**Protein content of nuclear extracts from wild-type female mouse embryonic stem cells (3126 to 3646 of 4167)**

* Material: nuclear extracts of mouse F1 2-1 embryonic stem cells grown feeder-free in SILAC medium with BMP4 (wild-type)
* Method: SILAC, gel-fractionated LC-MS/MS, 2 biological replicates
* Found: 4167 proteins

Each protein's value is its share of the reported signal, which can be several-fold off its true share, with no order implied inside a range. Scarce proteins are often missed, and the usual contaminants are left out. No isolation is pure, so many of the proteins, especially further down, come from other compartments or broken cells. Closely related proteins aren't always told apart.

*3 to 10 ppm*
Aamp; Acsl4: annotated in: mitochondrion and peroxisome; Agl; Aifm1: annotated in: mitochondrion and cytoplasm; Aip: annotated in: cytoplasm; Ankmy2: annotated in: cell projection and cilium; Ankrd11: annotated in: nucleus; Ap1m1: annotated in: Golgi and cytoplasmic vesicle; Armc1: annotated in: cytoplasm and mitochondrion; Ascc1: annotated in: nucleus; Atxn3: annotated in: nucleus and lysosome.
AU018091; Cabin1; Cbfb: annotated in: nucleus; Ccdc88c: annotated in: cytoplasm and cell junction; Cfap418: annotated in: cytoplasm and photoreceptor inner segment; Chmp5: annotated in: cytoplasm and cytosol; Clpb: annotated in: mitochondrion; Clta: annotated in: cytoplasmic vesicle membrane and membrane; Cnot3: annotated in: nucleus and cytoplasm; Cog2: annotated in: Golgi; Commd2: annotated in: cytoplasm.
Dab2ip: annotated in: cytoplasm and cell membrane; Dad1: annotated in: endoplasmic reticulum; Dcaf4; Dmac2: annotated in: mitochondrion; Dock4: annotated in: cell membrane and cytoplasm; Dpcd; Eif1ad: annotated in: nucleus; Epg5: annotated in: cytoplasm and perinuclear region; Esco2: annotated in: nucleus and chromosome; Fahd1: annotated in: mitochondrion and cytoplasm; Fam98c.
Fhl1: annotated in: cytoplasm and nucleus; Gm45808; Gmfg; Gnpda2: annotated in: cytoplasm; Gpc4: annotated in: cell membrane and secreted; Hars2: annotated in: mitochondrion; Hddc2; Hikeshi: annotated in: cytoplasm and cytosol; Irf2bp1: annotated in: nucleus; Isca2: annotated in: mitochondrion; Kat8: annotated in: nucleus and chromosome.
Katna1: annotated in: cytoplasm and midbody; Kifbp: annotated in: cytoplasm and cytoskeleton; Kit: annotated in: cell membrane and cytoplasm; Lamtor2: annotated in: late endosome membrane and lysosome; Lancl1: annotated in: cytoplasm and cell membrane; Lman1: annotated in: endoplasmic reticulum and Golgi; Lrba: annotated in: cell membrane and endoplasmic reticulum; Maea: annotated in: cytoplasm and nucleus; Maged1: annotated in: nucleus and cytoplasm; Malsu1: annotated in: mitochondrion; Marcks: annotated in: cell membrane and cytoplasm.
Max: annotated in: nucleus and cell projection; Mccc2: annotated in: mitochondrion; Med17: annotated in: nucleus; Med31: annotated in: nucleus; Mettl13: annotated in: cytoplasm and nucleus; Mrpl1: annotated in: mitochondrion; Mrpl15: annotated in: mitochondrion; Mrps17: annotated in: mitochondrion; Mrps18b: annotated in: mitochondrion; Mtco2: annotated in: mitochondrion; Naf1: annotated in: cytoplasm and nucleus.
Nherf1: annotated in: cytoplasm and apical cell membrane; Nifk: annotated in: nucleus and nucleolus; Nosip: annotated in: cytoplasm and nucleus; Nr0b1: annotated in: nucleus and cytoplasm; Nubp1: annotated in: cytoplasm and nucleus; Osbp: annotated in: cytoplasm and cytosol; Pals2: annotated in: membrane; Pdrg1: annotated in: cytoplasm; Pgam5: annotated in: mitochondrion; Phaf1: annotated in: cytoplasm and preautophagosomal structure; Phf5a: annotated in: nucleus.
Pnp2; Polr3e: annotated in: nucleus; Polr3h: annotated in: nucleus; Ppil2: annotated in: nucleus; Ppt1: annotated in: lysosome and secreted; Prpf18: annotated in: nucleus; Psap: annotated in: secreted and lysosome; Ptrh2: annotated in: mitochondrion; Pum2: annotated in: cytoplasm and cytoplasmic granule; Pusl1; Ralb: annotated in: cell membrane and midbody.
Ramac: annotated in: nucleus; Rtn3: annotated in: endoplasmic reticulum and Golgi; Scp2: annotated in: cytoplasm and peroxisome; Sdf2: annotated in: secreted; Sh3bgrl2: annotated in: nucleus; Sh3gl2: annotated in: cytoplasm and membrane; Shq1: annotated in: cytoplasm and cytosol; Slc38a4: annotated in: cell membrane and cell projection; Smap; Snap23: annotated in: cell membrane and synapse; Snapin: annotated in: membrane and cytoplasm.
Sord: annotated in: mitochondrion and cell projection; Spag9: annotated in: cytoplasm and perinuclear region; Specc1l: annotated in: cytoplasm and cytoskeleton; Stat1: annotated in: cytoplasm and nucleus; Stt3a: annotated in: endoplasmic reticulum; Tbc1d4: annotated in: cytoplasm; Tead1: annotated in: nucleus; Tomm70: annotated in: mitochondrion; Trappc3: annotated in: Golgi and endoplasmic reticulum; Tsc1: annotated in: lysosome and cytoplasm; Uqcrb: annotated in: mitochondrion.
Usp11: annotated in: nucleus and cytoplasm; Vamp3/Vamp2: annotated in: early endosome membrane and recycling endosome membrane; Vps33b: annotated in: late endosome membrane and lysosome; Wdr70; Ythdc2: annotated in: cytoplasm and perinuclear region; Zfp268; Zfp987.

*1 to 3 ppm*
Aar2; Aarsd1: annotated in: cytoplasm; Abcb1a/Abcb1b: annotated in: cell membrane and apical cell membrane; Acbd6: annotated in: cytoplasm and nucleus; Actr6: annotated in: cytoplasm and cytoskeleton; Adat2; Add1: annotated in: cytoplasm and cytoskeleton; Add3: annotated in: cytoplasm and cytoskeleton; Ado; Ahdc1: annotated in: nucleus and chromosome; Ajuba: annotated in: cytoplasm and cytoskeleton; Alkbh2: annotated in: nucleus and nucleolus; Alkbh5: annotated in: nucleus; Als2; Amd1/Amd2; Anapc10; Ank3: annotated in: cytoplasm and cytoskeleton; Ankzf1: annotated in: cytoplasm; Anxa8; Arfip2: annotated in: Golgi.
Arhgef7: annotated in: cell junction and focal adhesion; Arid2: annotated in: nucleus; Arid4b: annotated in: nucleus; Arid5b: annotated in: nucleus; Arl6ip4: annotated in: nucleus and nucleolus; Arl6ip5: annotated in: endoplasmic reticulum and cell membrane; Atg16l1: annotated in: cytoplasm and preautophagosomal structure membrane; Atp5me: annotated in: mitochondrion; Atpaf1: annotated in: mitochondrion; Atxn2: annotated in: cytoplasm; B3glct: annotated in: endoplasmic reticulum; Babam1: annotated in: cytoplasm and nucleus; Bag3: annotated in: nucleus and cytoplasm; Bcap31: annotated in: endoplasmic reticulum; Bloc1s1: annotated in: mitochondrion and cytoplasm; Blvra: annotated in: cytoplasm and cytosol; Bola1: annotated in: mitochondrion; Brca1: annotated in: nucleus and chromosome; Brca2: annotated in: nucleus and cytoplasm; Bud13: annotated in: nucleus.
C130073F10Rik; Cab39l; Camsap3: annotated in: cytoplasm and cytoskeleton; Casp6: annotated in: cytoplasm and nucleus; Casp8ap2: annotated in: cytoplasm and nucleus; Cast; Cdc16; Cdc27: annotated in: nucleus and cytoplasm; Cdk5: annotated in: nucleus and cytoplasm; Cenpq: annotated in: nucleus and chromosome; Cenps: annotated in: nucleus and chromosome; Cep55: annotated in: cytoplasm and cytoskeleton; Chd3; Chmp1a: annotated in: cytoplasm and endosome membrane; Chmp4b: annotated in: cytoplasm and cytosol; Chmp7: annotated in: cytoplasm and nucleus; Clasrp: annotated in: nucleus and nucleoplasm; Clip1; Clk1/Clk4: annotated in: nucleus; Clk2: annotated in: nucleus.
Clp1: annotated in: nucleus; Clptm1: annotated in: membrane; Clybl: annotated in: mitochondrion; Coasy: annotated in: cytoplasm and mitochondrion; Cog4: annotated in: cytoplasm and cytosol; Cog5: annotated in: cytoplasm and cytosol; Cog8: annotated in: Golgi; Col6a1: annotated in: secreted and extracellular space; Comtd1: annotated in: membrane; Cpt2: annotated in: mitochondrion; Creld2: annotated in: endoplasmic reticulum; Crmp1: annotated in: cytoplasm and cytoskeleton; Crot: annotated in: peroxisome; Cul4a; Cul7: annotated in: cytoplasm and cytoskeleton; Cxxc1: annotated in: nucleus; Cyc1: annotated in: mitochondrion; Dbn1: annotated in: cytoplasm and cell projection; Dbr1: annotated in: nucleus; Dctn3: annotated in: cytoplasm and cytoskeleton.
Ddx31: annotated in: nucleus and nucleolus; Ddx55: annotated in: nucleus and nucleoplasm; Decr1: annotated in: mitochondrion; Dennd2b: annotated in: cytoplasm and cell cortex; Derl1: annotated in: endoplasmic reticulum; Dhrs4: annotated in: peroxisome; Dhrs7b: annotated in: endoplasmic reticulum; Dhtkd1: annotated in: mitochondrion; Dhx33: annotated in: nucleus and nucleolus; Dhx35; Dis3l2: annotated in: cytoplasm and p-body; Dlg3; Dlg5: annotated in: cell junction and cell membrane; Dnajc3: annotated in: endoplasmic reticulum; Dph1: annotated in: nucleus and cytoplasm; Dppa2: annotated in: nucleus; Dpysl5: annotated in: cytoplasm; Dym: annotated in: cytoplasm and Golgi; E2f6: annotated in: nucleus; Edem3: annotated in: endoplasmic reticulum.
Elp5: annotated in: nucleus and cytoplasm; Eola1; Epdr1: annotated in: lysosome and secreted; Epop: annotated in: nucleus and chromosome; Eri1: annotated in: cytoplasm and nucleus; Erich1; Eya3: annotated in: cytoplasm and nucleus; Fam83d: annotated in: cytoplasm and cytoskeleton; Fanca: annotated in: nucleus and cytoplasm; Fbxo6: annotated in: cytoplasm; Fhip2a; Fkbp15: annotated in: cytoplasm and cell projection; Fn3krp; Fntb; Fyttd1: annotated in: nucleus and nucleoplasm; Gcdh: annotated in: mitochondrion; Gfm2: annotated in: mitochondrion; Gfpt1; Gla: annotated in: lysosome; Gls: annotated in: mitochondrion and cytoplasm.
Gmppa: annotated in: cytoplasm; Gnai3: annotated in: cytoplasm and cell membrane; Golga2: annotated in: Golgi and endoplasmic reticulum; Golga7: annotated in: Golgi; Golph3l: annotated in: Golgi; Gorasp2: annotated in: Golgi and endoplasmic reticulum; Gpatch8; Gphn: annotated in: postsynaptic cell membrane and cell membrane; Gsk3a; Gstt2: annotated in: cytoplasm and cytosol; Gtf2a2: annotated in: nucleus; Gtf2h1: annotated in: nucleus; Gtf2h5: annotated in: nucleus and cytoplasm; Gtf3c5: annotated in: nucleus; Haus5: annotated in: cytoplasm and cytoskeleton; Hes1: annotated in: nucleus; Hexim1: annotated in: nucleus and cytoplasm; Hif1an: annotated in: nucleus and cytoplasm; Hmbox1: annotated in: nucleus and cytoplasm; Hmg20b: annotated in: nucleus and chromosome.
Hmgn1: annotated in: nucleus and cytoplasm; Hmox2: annotated in: microsome membrane and endoplasmic reticulum; Hpcal1: annotated in: membrane; Hpdl: annotated in: mitochondrion; Icam1: annotated in: membrane; Ifrd1; Igfbp2: annotated in: secreted; Inf2: annotated in: cytoplasm and perinuclear region; Inppl1: annotated in: cytoplasm and cytosol; Ipo8: annotated in: cytoplasm and nucleus; Iscu: annotated in: mitochondrion; Isg20l2: annotated in: nucleus and nucleolus; Ist1: annotated in: cytoplasmic vesicle and cytoplasm; Itga5: annotated in: cell membrane and cell junction; Jpt2: annotated in: cytoplasm and nucleus; Kank4: annotated in: cytoplasm; Kat5: annotated in: nucleus and chromosome; Kat7: annotated in: nucleus and chromosome; Kctd13: annotated in: nucleus; Kctd17.
Kdm4b: annotated in: nucleus; Klc1: annotated in: cell projection and growth cone; Klc4: annotated in: cytoplasm and cytoskeleton; Klf16: annotated in: nucleus; Knl1: annotated in: nucleus and chromosome; Kras: annotated in: cell membrane and endomembrane system; Ktn1: annotated in: endoplasmic reticulum; Lamtor5: annotated in: lysosome and cytoplasm; Larp4b: annotated in: cytoplasm and cytosol; Lipt2: annotated in: mitochondrion; Lsm10: annotated in: nucleus; Lto1: annotated in: nucleus; Luzp1: annotated in: cytoplasm and cytoskeleton; Lyrm4: annotated in: mitochondrion and nucleus; Lyrm7: annotated in: mitochondrion; Lztfl1: annotated in: cytoplasm; Man2c1: annotated in: cytoplasm; Map6: annotated in: cytoplasm and cytoskeleton; Map7d2: annotated in: cytoplasm and cytoskeleton; Mapk9: annotated in: cytoplasm and nucleus.
Mastl: annotated in: cytoplasm and cytoskeleton; Mau2: annotated in: nucleus and nucleoplasm; Mbtd1: annotated in: nucleus and chromosome; Mcat: annotated in: mitochondrion; Mcl1: annotated in: membrane and cytoplasm; Mcrs1: annotated in: nucleus and nucleolus; Mcts2: annotated in: cytoplasm; Mdk: annotated in: secreted; Med30: annotated in: nucleus; Mepce: annotated in: nucleus; Mia3: annotated in: endoplasmic reticulum; Mideas; Mif4gd: annotated in: cytoplasm and nucleus; Misp3; Mob1a/Mob1b; Mphosph8: annotated in: nucleus and chromosome; Mpnd; Mpp1: annotated in: cell membrane and cell projection; Mprip: annotated in: cytoplasm and cytoskeleton; Mrpl11: annotated in: mitochondrion.
Mrpl20: annotated in: mitochondrion; Mrpl23: annotated in: mitochondrion; Mrpl41: annotated in: mitochondrion; Mrpl45: annotated in: mitochondrion; Mrpl50: annotated in: mitochondrion; Mrpl55: annotated in: mitochondrion; Mrpl58: annotated in: mitochondrion; Mrps24: annotated in: mitochondrion; Mrps35: annotated in: mitochondrion; Mrps7: annotated in: mitochondrion; Msantd2; Mthfs: annotated in: cytoplasm; Mtmr12: annotated in: cytoplasm and sarcoplasmic reticulum; Mtpap: annotated in: cytoplasm and mitochondrion; Mtr: annotated in: cytoplasm; Mvb12a: annotated in: cytoplasm and cytoskeleton; Mvk: annotated in: cytoplasm and peroxisome; Mybl2: annotated in: nucleus; Mysm1: annotated in: nucleus and cytoplasm; Naa16.
Naa35: annotated in: cytoplasm; Naaa: annotated in: lysosome and membrane; Nabp2: annotated in: nucleus; Nanog: annotated in: nucleus; Natd1; Naxd: annotated in: mitochondrion; Nbn: annotated in: nucleus and chromosome; Ncbp3: annotated in: nucleus and cytoplasm; Ncdn: annotated in: cytoplasm and cytosol; Ncstn: annotated in: membrane and cytoplasmic vesicle membrane; Ndufs1: annotated in: mitochondrion; Ndufs4: annotated in: mitochondrion; Nelfe: annotated in: nucleus and chromosome; Nepro: annotated in: nucleus and nucleolus; Nkrf: annotated in: nucleus and nucleolus; Nme4: annotated in: mitochondrion; Nol11: annotated in: nucleus and nucleolus; Nop53: annotated in: nucleus and nucleolus; Nrbf2: annotated in: nucleus and cytoplasm; Nrbp1: annotated in: cytoplasm and cell cortex.
Nsrp1: annotated in: nucleus; Nthl1: annotated in: nucleus and mitochondrion; Ofd1: annotated in: cytoplasm and cytoskeleton; Ogfr: annotated in: cytoplasm and nucleus; Orc6: annotated in: nucleus; Osbpl11: annotated in: late endosome membrane and Golgi; Osbpl9: annotated in: late endosome membrane and Golgi; P3h1: annotated in: endoplasmic reticulum and secreted; Pacrgl; Padi2: annotated in: cytoplasm; Papss1; Parp14: annotated in: nucleus and cytoplasm; Parp2: annotated in: nucleus and chromosome; Pask: annotated in: cytoplasm and nucleus; Pawr: annotated in: cytoplasm and nucleus; Pbk; Pdlim7: annotated in: cytoplasm and cytoskeleton; Pelo: annotated in: cytoplasm; Pfkm: annotated in: cytoplasm and cell projection; Phf10: annotated in: nucleus.
Phf8: annotated in: nucleus and nucleolus; Pinx1: annotated in: nucleus and nucleolus; Pkn1: annotated in: cytoplasm and nucleus; Pla2g15: annotated in: secreted and lysosome; Pld3: annotated in: endoplasmic reticulum and lysosome; Pmf1: annotated in: nucleus and chromosome; Pnpo; Pofut1: annotated in: endoplasmic reticulum; Pofut2: annotated in: endoplasmic reticulum and Golgi; Polrmt: annotated in: mitochondrion; Ppfia1; Ppfibp1: annotated in: cytoplasm and cell cortex; Ppm1b: annotated in: cytoplasm and cytosol; Ppp1r21: annotated in: early endosome; Ppp6r1: annotated in: cytoplasm; Prdm10: annotated in: nucleus; Prdm2; Prkcd: annotated in: cytoplasm and perinuclear region; Prrc2a: annotated in: cytoplasm and nucleus; Pus10: annotated in: nucleus and cytoplasm.
Pxdn: annotated in: secreted and extracellular space; Pycr3: annotated in: cytoplasm; Q91V76 (Ester hydrolase C11orf54 homolog): annotated in: nucleus and cytoplasm; Q9CRW3 (UPF0538 protein C2orf76 homolog); Qprt; Qtrt1: annotated in: cytoplasm and mitochondrion; Rabep1: annotated in: cytoplasm and early endosome; Rabep2: annotated in: cytoplasm and early endosome; Rabggtb; Ralgapb; Rapgef1; Rapgef2: annotated in: cytoplasm and perinuclear region; Rcor1: annotated in: nucleus; Rdh11: annotated in: endoplasmic reticulum; Rer1: annotated in: Golgi; Rictor: annotated in: cell membrane and endoplasmic reticulum; Rilpl1: annotated in: cytoplasm and cytosol; Rmnd5a: annotated in: nucleus and nucleoplasm; Rnaseh1: annotated in: cytoplasm; Rnf114: annotated in: cytoplasm and nucleus.
Rnf14: annotated in: cytoplasm and nucleus; Rock1: annotated in: cytoplasm and cytoskeleton; Rpp25l: annotated in: nucleus; Rps19bp1: annotated in: nucleus and nucleolus; Rrp15; Rxrb: annotated in: nucleus and cytoplasm; Ryr3: annotated in: sarcoplasmic reticulum membrane; S100a10; Sac3d1: annotated in: cytoplasm and cytoskeleton; Scrn2; Scyl2: annotated in: cytoplasmic vesicle and clathrin-coated vesicle; Sec61a2: annotated in: endoplasmic reticulum; Setd1b: annotated in: nucleus and chromosome; Sgf29: annotated in: nucleus; Sin3b: annotated in: nucleus; Six4: annotated in: nucleus and cytoplasm; Slc16a3: annotated in: cell membrane and basolateral cell membrane; Slc6a11: annotated in: cell membrane; Slc7a1: annotated in: cell membrane; Slc7a6os: annotated in: cytoplasm and nucleus.
Smarca1: annotated in: nucleus; Smarca2: annotated in: nucleus; Smarcal1: annotated in: nucleus; Smg6: annotated in: nucleus and nucleolus; Smg9; Sntb2: annotated in: membrane and cytoplasmic vesicle; Sparc: annotated in: secreted and extracellular space; Spg21: annotated in: cytoplasm; Sphk2: annotated in: lysosome and cytoplasm; Spice1: annotated in: cytoplasm and cytoskeleton; Sra1: annotated in: nucleus and cytoplasm; Ssr1: annotated in: endoplasmic reticulum; Stag1: annotated in: nucleus and chromosome; Stard5; Stk38: annotated in: nucleus and cytoplasm; Stk4/Stk3: annotated in: cytoplasm and nucleus; Strip1: annotated in: cytoplasm; Strn3: annotated in: cytoplasm and membrane; Strn4: annotated in: cytoplasm and membrane; Stx12: annotated in: endosome membrane and Golgi.
Stxbp2; Supv3l1: annotated in: nucleus and mitochondrion; Tarbp1; Tarbp2: annotated in: cytoplasm and perinuclear region; Tars2: annotated in: mitochondrion; Tbcc: annotated in: cytoplasm; Tbp: annotated in: nucleus; Tdp1: annotated in: nucleus and cytoplasm; Terf2ip: annotated in: nucleus and cytoplasm; Tfap4; Tgs1: annotated in: cytoplasm and nucleus; Thy1: annotated in: cell membrane; Timm44: annotated in: mitochondrion; Tinf2: annotated in: nucleus and chromosome; Tmed7; Tmem87a: annotated in: cell membrane and Golgi; Tmx2: annotated in: endoplasmic reticulum and mitochondrion; Tnxb; Tomm40: annotated in: mitochondrion; Tonsl: annotated in: nucleus and chromosome.
Trim24: annotated in: nucleus and cytoplasm; Trim26: annotated in: cytoplasm and nucleus; Trio: annotated in: cytoplasm and cell projection; Trir; Tsc22d1: annotated in: cytoplasm and nucleus; Tubgcp3: annotated in: cytoplasm and cytoskeleton; Ube2t: annotated in: nucleus; Ubxn6: annotated in: cytoplasm and cytosol; Ugp2: annotated in: cytoplasm; Unc119: annotated in: cytoplasm and cytoskeleton; Uqcrfs1: annotated in: mitochondrion; Uri1: annotated in: nucleus and cytoplasm; Utp3: annotated in: nucleus and nucleolus; Vcpip1: annotated in: nucleus and cytoplasm; Vcpkmt: annotated in: cytoplasm; Vdac3: annotated in: mitochondrion and membrane; Vhl: annotated in: cytoplasm and cell membrane; Vps16: annotated in: late endosome membrane and lysosome; Vps26b: annotated in: cytoplasm and membrane; Vps41: annotated in: endosome membrane and late endosome membrane.
Vrk3: annotated in: nucleus and cytoplasm; Vti1b: annotated in: early endosome membrane and late endosome membrane; Wdr48: annotated in: nucleus and cytoplasm; Wdr81: annotated in: early endosome membrane and late endosome membrane; Wipi2: annotated in: preautophagosomal structure membrane; Wiz: annotated in: nucleus; Yes1: annotated in: cell membrane and cytoplasm; Yif1b: annotated in: endoplasmic reticulum and Golgi; Ythdf1: annotated in: cytoplasm and p-body; Zc3h14: annotated in: nucleus; Zc3h7b; Zdhhc13: annotated in: Golgi and cytoplasmic vesicle membrane; Zfhx2: annotated in: nucleus; Zfp292: annotated in: nucleus; Zfp646; Znf143: annotated in: nucleus; Znf148: annotated in: nucleus; Znf185: annotated in: cytoplasm and cytoskeleton; Znf318: annotated in: nucleus; Znf48: annotated in: nucleus.
Znf655: annotated in: nucleus; Znhit1: annotated in: nucleus; Znhit6; Zranb2: annotated in: nucleus.